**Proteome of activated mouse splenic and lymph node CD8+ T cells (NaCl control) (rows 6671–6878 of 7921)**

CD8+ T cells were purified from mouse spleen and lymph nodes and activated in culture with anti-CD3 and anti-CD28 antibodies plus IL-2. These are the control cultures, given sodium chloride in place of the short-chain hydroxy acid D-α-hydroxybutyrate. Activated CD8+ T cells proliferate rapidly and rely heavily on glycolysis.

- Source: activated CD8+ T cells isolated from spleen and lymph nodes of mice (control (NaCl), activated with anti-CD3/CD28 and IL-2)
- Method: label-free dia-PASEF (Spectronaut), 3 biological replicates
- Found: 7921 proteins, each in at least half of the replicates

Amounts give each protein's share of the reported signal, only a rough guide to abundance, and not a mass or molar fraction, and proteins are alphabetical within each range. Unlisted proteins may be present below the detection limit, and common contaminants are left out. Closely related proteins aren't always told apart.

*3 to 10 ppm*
1700017B05Rik (Uncharacterized protein C15orf39 homolog) [Q3TEI4]; Abca3 (Phospholipid-transporting ATPase ABCA3) [Q8R420]; Acap3 (Arf-GAP with coiled-coil, ANK repeat and PH domain-containing protein) [A2ADA6]; Adam19 (Disintegrin and metalloproteinase domain-containing protein 19) [O35674]; Agl (Glycogen debranching enzyme) [A0A0G2JGI9]; Ankrd40 (Ankyrin repeat domain-containing protein 40) [Q5SUE8]; Arhgap26 (Rho GTPase-activating protein 26) [Q6ZQ82]; Arhgap39 (Rho GTPase-activating protein 39) [P59281]; Arid5b (AT-rich interactive domain-containing protein 5B) [Q8BM75]; Armcx3 (Armadillo repeat-containing X-linked protein 3) [Q8BHS6]; Asxl1 (Polycomb group protein ASXL1) [P59598]; Atf4 (Cyclic AMP-dependent transcription factor ATF-4) [Q06507]; Atf6b (Cyclic AMP-dependent transcription factor ATF-6 beta) [O35451]; Atxn7l3 (Ataxin-7-like protein 3) [A2AWT3]; Baiap2l1 (BAR/IMD domain-containing adapter protein 2-like 1) [Q9DBJ3]; BC004004 (Bombesin receptor-activated protein C6orf89 homolog) [Q99KU6]; Bcl2l11 (Bcl-2-like protein 11) [O54918]; Bcl9 (B-cell CLL/lymphoma 9 protein) [Q9D219]; Bcl9l (B-cell CLL/lymphoma 9-like protein) [Q67FY2]; Bcorl1 (BCL-6 corepressor-like protein 1) [A2AQH4]; Bicdl1 (BICD family-like cargo adapter 1) [A0JNT9]; Bloc1s4 (Biogenesis of lysosome-related organelles complex 1 subunit 4) [Q8VED2]; Cbx6 (Chromobox protein homolog 6) [Q9DBY5]; Cdc42ep3 (Cdc42 effector protein 3) [Q9CQC5]; Cenpl (Centromere protein L) [Q3U3S3].
Cep170b (Centrosomal protein of 170 kDa protein B) [Q80U49]; Chsy1 (Chondroitin sulfate synthase 1) [Q6ZQ11]; Clcn6 (H(+)/Cl(-) exchange transporter 6) [O35454]; Clcn7 (H(+)/Cl(-) exchange transporter 7) [O70496]; Cmtm7 (CKLF-like MARVEL transmembrane domain-containing protein 7) [Q9ESD6]; Cox10 (Protoheme IX farnesyltransferase, mitochondrial) [Q8CFY5]; Cpap (Centrosomal P4.1-associated protein) [Q569L8]; Cpt1a (Carnitine O-palmitoyltransferase 1, liver isoform) [P97742]; Cramp1 (Protein cramped-like) [Q6PG95]; Cript (Cysteine-rich PDZ-binding protein) [O70333]; Ctdsp1 (Carboxy-terminal domain RNA polymerase II polypeptide A small phosphatase 1) [P58466]; Ctnnbip1 (Beta-catenin-interacting protein 1) [Q9JJN6]; Cuedc1 (CUE domain-containing protein 1) [Q8R3V6]; Cyb5r1 (NADH-cytochrome b5 reductase 1) [Q9DB73]; Cyhr1 (Cysteine and histidine-rich protein 1) [Q9QXA1]; Dcaf4 (DDB1 and CUL4-associated factor 4) [A0A1Y7VNZ0]; Dcp2 (m7GpppN-mRNA hydrolase) [Q9CYC6]; Dgkq (Diacylglycerol kinase theta) [Q6P5E8]; Dmxl1 (DmX-like protein 1) [Q6PNC0]; E2f8 (Transcription factor E2F8) [Q58FA4]; Efcab2 (Dynein regulatory complex protein 8) [Q9CQ46]; Epb41l5 (Band 4.1-like protein 5) [Q8BGS1]; Epg5 (Ectopic P granules protein 5 homolog) [Q80TA9]; Etv5 (ETS translocation variant 5) [Q9CXC9]; Exd2 (Exonuclease 3'-5' domain-containing protein 2) [Q8VEG4].
Faap24 (Fanconi anemia core complex-associated protein 24) [Q8BHL6]; Fam168a (Protein FAM168A) [Q8BGZ2]; Fam199x (Protein FAM199X) [Q8K2D0]; Fancb (Fanconi anemia group B protein homolog) [Q3TEX6]; Fancg (Fanconi anemia group G protein homolog) [Q9EQR6]; Fastkd1 (FAST kinase domain-containing protein 1, mitochondrial) [Q6DI86]; Fbxl18 (F-box and leucine-rich repeat protein 18) [E9PYR1]; Fbxo4 (F-box only protein 4) [Q8CHQ0]; Fbxo45 (F-box/SPRY domain-containing protein 1) [Q8K3B1]; Fcsk (L-fucose kinase) [Q7TMC8]; Fdxacb1 (Ferredoxin-fold anticodon-binding domain-containing protein 1 homolog) [Q3UY23]; Fem1c (Protein fem-1 homolog C) [Q8CEF1]; Ferry3 (FERRY endosomal RAB5 effector complex subunit 3) [Q91YN0]; Firrm (FIGNL1-interacting regulator of recombination and mitosis) [Q3TQQ9]; Flywch1 (FLYWCH-type zinc finger-containing protein 1) [Q8CI03]; Fnip2 (Folliculin-interacting protein 2) [Q80TD3]; G6pc3 (Glucose-6-phosphatase 3) [Q6NSQ9]; Gm12185 (Predicted gene 12185) [Q5NCB2]; Gmpr (GMP reductase 1) [Q9DCZ1]; Gna11 (Guanine nucleotide-binding protein subunit alpha-11) [P21278]; Gpat4 (Glycerol-3-phosphate acyltransferase 4) [Q8K2C8]; Gpcpd1 (Glycerophosphocholine phosphodiesterase GPCPD1) [Q8C0L9]; H2-Ab1 (H-2 class II histocompatibility antigen, A beta chain) [P14483]; Hdhd3 (Haloacid dehalogenase-like hydrolase domain-containing protein 3) [Q9CYW4]; Hps3 (BLOC-2 complex member HPS3) [Q91VB4].
Hsf2 (Heat shock factor protein 2) [P38533]; Hycc2 (Hyccin 2) [Q8C729]; Ice2 (Little elongation complex subunit 2) [Q3UZ18]; Ift140 (Intraflagellar transport protein 140 homolog) [E9PY46]; Ikzf5 (Zinc finger protein Pegasus) [Q8BU00]; Il17ra (Interleukin-17 receptor A) [Q60943]; Il1a (Interleukin-1 alpha) [P01582]; Impact (Protein IMPACT) [O55091]; Ints6l (Integrator complex subunit 6-like) [Q8BND4]; Itpkc (Inositol-trisphosphate 3-kinase C) [Q7TS72]; Jmy (Junction-mediating and -regulatory protein) [A0A0R4J0V4]; Kat6b (Histone acetyltransferase) [A0A5F8MQ39]; Kdm7a (Lysine-specific demethylase 7A) [Q3UWM4]; Klf3 (Krueppel-like factor 3) [Q60980]; Klf6 (Krueppel-like factor 6) [O08584]; Klhl11 (Kelch-like protein 11) [Q8CE33]; Klhl42 (Kelch-like protein 42) [Q8BFQ9]; Lamtor4 (Ragulator complex protein LAMTOR4) [Q8CF66]; Laptm5 (Lysosomal-associated transmembrane protein 5) [Q3TAZ4]; Lcmt2 (tRNA wybutosine-synthesizing protein 4) [Q8BYR1]; Limk1 (LIM domain kinase 1) [P53668]; Lsm10 (U7 snRNA-associated Sm-like protein LSm10) [Q8QZX5]; LTO1 (ABCE maturation factor) [Q3TF33]; Lyst (Lysosomal-trafficking regulator) [G5E8Q0]; Mex3d (RNA-binding protein MEX3D) [D3YTR3].
Mindy2 (Ubiquitin carboxyl-terminal hydrolase MINDY-2) [Q6PDI6]; Mplkip (M-phase-specific PLK1-interacting protein) [Q9D011]; Mprip (Myosin phosphatase Rho-interacting protein) [P97434]; Mrnip (MRN complex-interacting protein) [Q9D1F5]; Mterf1a (Transcription termination factor 1a, mitochondrial) [Q8CHZ9]; Mtmr4 (Phosphatidylinositol-3,5-bisphosphate 3-phosphatase MTMR4) [Q91XS1]; Myh2 (Myosin-2) [G3UW82]; Mynn (Myoneurin) [Q99MD8]; Myo1d (Unconventional myosin-Id) [Q5SYD0]; Mysm1 (Deubiquitinase MYSM1) [Q69Z66]; N4bp2l2 (NEDD4-binding protein 2-like 2) [Q8JZS6]; Nckap1 (Nck-associated protein 1) [P28660]; Ncoa7 (Nuclear receptor coactivator 7) [Q6DFV7]; Neb (Nebulin) [A0A571BF46]; Nedd4l (E3 ubiquitin-protein ligase NEDD4-like) [Q8CFI0]; Nek1 (Serine/threonine-protein kinase Nek1) [P51954]; Nek8 (Serine/threonine-protein kinase Nek8) [Q91ZR4]; Ninj1 (Uncharacterized protein) [Q8BP68]; Ofd1 (Centriole and centriolar satellite protein OFD1) [Q80Z25]; Osgepl1 (tRNA N6-adenosine threonylcarbamoyltransferase, mitochondrial) [Q6PEB4]; Pafah2 (Platelet-activating factor acetylhydrolase 2, cytoplasmic) [Q8VDG7]; Pard6b (Partitioning defective 6 homolog beta) [Q9JK83]; Pcbp3 (Poly(rC)-binding protein 3) [P57722]; Pdia2 (Protein disulfide-isomerase A2) [D3Z6P0]; Penk (Proenkephalin-A) [P22005].
Pex39 (Peroxisomal biogenesis factor 39) [Q9D727]; Pigg (GPI ethanolamine phosphate transferase 2) [D3Z3Y1]; Plbd1 (Phospholipase B-like 1) [Q8VCI0]; Plcb3 (1-phosphatidylinositol 4,5-bisphosphate phosphodiesterase beta-3) [P51432]; Plekhm1 (Pleckstrin homology domain-containing family M member 1) [Q7TSI1]; Plin2 (Perilipin-2) [P43883]; Plxnb2 (Plexin-B2) [B2RXS4]; Pold4 (DNA polymerase delta subunit 4) [Q9CWP8]; Polm (DNA-directed DNA/RNA polymerase mu) [Q9JIW4]; Prelid2 (PRELI domain-containing protein 2) [Q0VBB0]; Ptdss1 (Phosphatidylserine synthase 1) [Q99LH2]; Ptpn5 (Tyrosine-protein phosphatase non-receptor type 5) [P54830]; Ptpre (Receptor-type tyrosine-protein phosphatase epsilon) [P49446]; Q6NXV0 (Uncharacterized protein); Q91WE4 (UPF0729 protein C18orf32 homolog); Q9CWB7 (Glutaredoxin-like protein C5orf63 homolog); Rab20 (Ras-related protein Rab-20) [P35295]; Rad51b (DNA repair protein RAD51 homolog 2) [O35719]; Rasa3 (Ras GTPase-activating protein 3) [Q60790]; Rdh14 (Retinol dehydrogenase 14) [Q9ERI6]; Rigi (Antiviral innate immune response receptor RIG-I) [Q6Q899]; Rinl (Ras and Rab interactor-like protein) [Q80UW3]; Rnf149 (E3 ubiquitin-protein ligase RNF149) [Q3U2C5]; Rnf187 (E3 ubiquitin-protein ligase RNF187) [Q8BFX1]; Rnf41 (E3 ubiquitin-protein ligase NRDP1) [Q8BH75].
Rnf6 (E3 ubiquitin-protein ligase RNF6) [Q9DBU5]; Rundc1 (RUN domain-containing protein 1) [Q0VDN7]; Senp5 (Sentrin-specific protease 5) [Q6NXL6]; Shkbp1 (SH3KBP1-binding protein 1) [Q6P7W2]; Sik2 (Serine/threonine-protein kinase SIK2) [Q8CFH6]; Sla2 (Src-like-adapter 2) [Q8R4L0]; Slc20a1 (Sodium-dependent phosphate transporter 1) [Q61609]; Slc25a24 (Mitochondrial adenyl nucleotide antiporter SLC25A24) [Q8BMD8]; Slc25a25 (Mitochondrial adenyl nucleotide antiporter SLC25A25) [A2ASZ8]; Slc25a40 (Mitochondrial glutathione transporter SLC25A40) [Q8BGP6]; Slc30a7 (Zinc transporter 7) [Q9JKN1]; Slc33a1 (Acetyl-coenzyme A transporter 1) [Q99J27]; Slc7a3 (Cationic amino acid transporter 3) [P70423]; Slx4 (Structure-specific endonuclease subunit SLX4) [Q6P1D7]; Smpdl3b (Acid sphingomyelinase-like phosphodiesterase 3b) [P58242]; Snrnp48 (U11/U12 small nuclear ribonucleoprotein 48 kDa protein) [Q9D361]; Socs2 (Suppressor of cytokine signaling 2) [O35717]; Spop (Speckle-type POZ protein) [Q6ZWS8]; Spryd3 (SPRY domain-containing 3) [E9Q9B3]; Srebf2 (Sterol regulatory element-binding protein 2) [Q3U1N2]; St3gal6 (Type 2 lactosamine alpha-2,3-sialyltransferase) [Q8VIB3]; Stk16 (Serine/threonine-protein kinase 16) [O88697]; Stk35 (Serine/threonine-protein kinase 35) [Q80ZW0]; Sts (Steryl-sulfatase) [P50427]; Swt1 (Transcriptional protein SWT1) [Q9DBQ9].
Szt2 (KICSTOR complex protein SZT2) [A2A9C3]; Tbc1d23 (TBC1 domain family member 23) [Q8K0F1]; Tet3 (Methylcytosine dioxygenase TET3) [Q8BG87]; Tmed1 (Transmembrane emp24 domain-containing protein 1) [Q3V009]; Tmem160 (Transmembrane protein 160) [Q9D938]; Trappc10 (Trafficking protein particle complex subunit 10) [Q3TLI0]; Trim34a/Trim34b (E3 ubiquitin-protein ligase TRIM34A) [Q99PP6]; Ttc17 (Tetratricopeptide repeat protein 17) [E9PVB5]; Ttc3 (E3 ubiquitin-protein ligase TTC3) [O88196]; Ttc7b (Tetratricopeptide repeat protein 7B) [E9Q6P5]; Tysnd1 (Peroxisomal leader peptide-processing protease) [Q9DBA6]; Ubald1 (UBA-like domain-containing protein 1) [Q6P3B2]; Ube3d (E3 ubiquitin-protein ligase E3D) [Q8BX13]; Ubtd2 (Ubiquitin domain-containing protein 2) [Q6PGH0]; Uvssa (UV-stimulated scaffold protein A) [Q9D479]; Vav2 (Guanine nucleotide exchange factor VAV2) [Q60992]; Wdsub1 (WD repeat, SAM and U-box domain-containing protein 1) [Q9D0I6]; Xpa (DNA repair protein complementing XP-A cells homolog) [Q64267]; Zer1 (Protein zer-1 homolog) [Q80ZJ6]; Zfp266 (Zinc finger protein 266) [E9Q2S7]; Zfp407 (Zinc finger protein 407) [G3UVV3]; Zfp451 (MKIAA1702 protein) [Q8VCL4]; Zfp62 (Zinc finger protein 62) [Q8C827]; Zfp871 (Zinc finger protein 871) [G5E905]; Zfp930 (Zinc finger protein 930) [A0A1D5RM15].
Zfyve1 (Zinc finger FYVE domain-containing protein 1) [Q810J8]; Znf22 (Zinc finger protein 22) [Q9ERU3]; Znf414 (Zinc finger protein 414) [Q9DCK4]; Znf451 (E3 SUMO-protein ligase ZNF451) [Q8C0P7]; Znf507 (Zinc finger protein 507) [Q6ZPY5]; Znf512 (Zinc finger protein 512) [Q69Z99]; Znf524 (Zinc finger protein 524) [Q9D0B1]; Znf740 (Zinc finger protein 740) [Q6NZQ6].